**Gabbr1, Gamma-aminobutyric acid type B receptor subunit 1, Mus musculus**

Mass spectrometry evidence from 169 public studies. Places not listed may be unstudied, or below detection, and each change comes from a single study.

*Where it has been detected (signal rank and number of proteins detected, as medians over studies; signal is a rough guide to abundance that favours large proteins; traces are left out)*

thalamus: no. 620 of 8800 (1 study)
cultured hippocampal neurons: no. 740 of 4400 (1 study)
prefrontal cortex: no. 870 of 5600 (4 studies, 850 to 890)
primary neurons: no. 1400 of 9200 (1 study)
medial prefrontal cortex: no. 750 of 2400 (1 study)
cerebellum: no. 1500 of 5500 (9 studies, middle half 1300 to 1500)
cerebral cortex: no. 1400 of 4800 (14 studies, middle half 1200 to 1700)
brain: no. 1600 of 5100 (39 studies, middle half 1000 to 1900)
dorsal root ganglion: no. 2000 of 7900 (3 studies, 780 to 2000)
hippocampus: no. 1500 of 4400 (36 studies, middle half 1200 to 1900)
kidney glomerulus: no. 2200 of 8800 (1 study)
hippocampal neurons: no. 2000 of 7300 (2 studies, 1900 to 2200)
striatum: no. 2100 of 6100 (6 studies, 1400 to 2400)
ventral tegmental area: no. 1500 of 3200 (1 study)
Purkinje cells: no. 1400 of 2600 (1 study)
forebrain excitatory neurons: no. 2000 of 4700 (1 study)
cortex: no. 2100 of 5400 (2 studies, 1400 to 2800)
dentate gyrus: no. 1800 of 3800 (2 studies, 1500 to 2100)
frontal cortex: no. 2200 of 5400 (2 studies, 1800 to 2500)
cortical neurons: no. 2200 of 5500 (7 studies, 1900 to 3700)
cortico-hippocampal neurons: no. 1900 of 3800 (1 study)
hypothalamus: no. 2400 of 6200 (6 studies, 1100 to 2900)
cortical neurons (Mus musculus with West Nile virus): no. 2100 of 4800 (1 study)
motor cortex: no. 1400 of 2100 (1 study)
corpus callosum: no. 2300 of 5100 (2 studies, 1700 to 2800)
cortical GFP-negative cells: no. 2200 of 4700 (1 study)
brainstem: no. 2300 of 5000 (2 studies, 1500 to 3000)
mixed forebrain culture: no. 1900 of 3300 (1 study)
hippocampal CA pyramidal cell layer: no. 2000 of 3800 (1 study)
astrocytes: no. 2800 of 6800 (2 studies, 2600 to 3000)
neural retina: no. 2700 of 6200 (2 studies, 2600 to 2800)
retina: no. 2600 of 5400 (6 studies, 2000 to 3800)
inhibitory forebrain neurons: no. 2200 of 3800 (1 study)
dentate gyrus granule cell layer: no. 2200 of 3700 (1 study)
spinal cord: no. 2700 of 5300 (2 studies, 1400 to 4100)
nucleus accumbens: no. 2900 of 5400 (1 study)
forebrain: no. 4000 of 7600 (1 study)
gonadal white adipocytes: no. 4200 of 7600 (1 study)
brain endothelial cells: no. 4700 of 7200 (1 study)
liver: no. 5900 of 11000 (1 study)
embryo head: no. 5000 of 7400 (1 study)

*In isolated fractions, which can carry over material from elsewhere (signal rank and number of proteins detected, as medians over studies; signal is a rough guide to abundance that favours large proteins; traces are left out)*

brain, membranes: no. 340 of 3900 (3 studies, 180 to 1100)
forebrain, integral membranes: no. 290 of 1900 (1 study)
hippocampus, autophagic vesicles: no. 360 of 1800 (1 study)
cerebral cortex, synaptoneurosomes: no. 820 of 8600 (1 study)
brain, extracellular vesicles: no. 440 of 2100 (3 studies, 320 to 460)
cerebral cortex, synaptosomes: no. 1100 of 6400 (2 studies, 770 to 1400)
hippocampus, synaptosomes: no. 1100 of 6400 (2 studies, 860 to 1400)
prefrontal cortex, synaptic membranes: no. 850 of 3100 (1 study)
cerebellum, synaptic membranes: no. 900 of 3000 (1 study)
inferior colliculus, synaptosome-enriched P2 fraction: no. 1200 of 4700 (1 study)
brain, synaptoneurosomes: no. 1200 of 4300 (1 study)
cortical neuron soma, soma: no. 1500 of 5800 (1 study)
striatum, synaptosomes: no. 1900 of 7800 (1 study)

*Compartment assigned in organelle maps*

endoplasmic reticulum (UniProt gives cell membrane and postsynaptic cell membrane): cortical neurons

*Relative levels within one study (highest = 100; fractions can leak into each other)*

brain 100, liver 12, kidney 12
brain 100, liver 19, kidney 15
brain 100
dorsal root ganglion 100, dorsal spinal cord 69

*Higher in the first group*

neocortex lysate of CD-1 mice | E15.5 vs E14 | 4× (n=3)
neocortex lysate of CD-1 mice | P0 vs E17 | 2.6× (n=3)

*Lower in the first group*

cranial motor neurons induced from mouse embryonic stem cells | cyclopiazonic acid (36 h) vs untreated | 1.4× (n=2)
lung of adult C57BL/6J mice | bleomycin (21 days) vs PBS, in wild type | 1.8× (n=3)
YFP-high sorted Purkinje neurons of mice | Mfn2 knockout vs control, at 8 weeks | 2.7× (n=3)

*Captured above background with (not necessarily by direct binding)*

streptavidin pull-downs of biotinylated proteins from isolated cortical blood vessels of adult mice with astrocyte-specific AAV expression | astrocyte TurboID endfoot pull-down vs tdTomato control pull-down, both PBS-injected | 2.1× (n=3)
biotin-labeled proteins enriched from mouse cerebellum after in vivo photo-proximity labeling with GRID2 nanobody Nb381-DBF and labeling reagent 1 | light irradiation (100 mA) vs no light | 2.4× (n=2)
biotin-labeled proteins enriched from mouse cerebellum after in vivo photo-proximity labeling with GRID2 nanobody Nb381-DBF and labeling reagent 2 | light irradiation (100 mA) vs no light | 4.6× (n=2)
biotin-labeled proteins enriched from mouse cerebellum after in vivo photo-proximity labeling with GRID2 nanobody Nb381-DBF and labeling reagent 2 | light irradiation (50 mA) vs 0 mA | 3.4× (n=2)
biotin-labeled proteins enriched from mouse cerebellum after in vivo photo-proximity labeling with GRID2 nanobody Nb381-DBF and labeling reagent 3 (Hyd-PEG4-dBt) | light irradiation (100 mA) vs no light | 5.5× (n=2); this study has 2 more such comparisons
streptavidin pull-downs from plantar paw skin of adult mice fed biotin water | Advillin-Cre TurboID vs Cre-negative control, both given biotin water | quantified only in TurboID peripheral terminals (n=9)
streptavidin pull-downs from ventral midbrain of adult mice with APEX2 expressed in dopaminergic neurons | APEX2 labeling vs APEX2-negative control | quantified only in VM APEX2 (n=4)

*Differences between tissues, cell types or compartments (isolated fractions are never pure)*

Mus musculus | brain capillary fraction vs whole brain lysate | 3.9× lower (n=4)
Mus musculus | isolated brain endothelial cells vs full brain tissue | 15× lower (n=4)
Mus musculus | kidney vs brain | 8.2× lower (n=2)
Mus musculus | kidney vs brain | 6.7× lower (n=2)
Mus musculus | liver vs brain | 8.1× lower (n=2)
Mus musculus | liver vs brain | 5.3× lower (n=2)

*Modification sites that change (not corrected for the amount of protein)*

T872 phosphorylation (Q9WV18): cultured hippocampal neurons from mouse embryos (DIV21) | high KCl (56 mM, 5 min) vs low KCl (5.6 mM, 5 min) | 1.5× higher (n=4)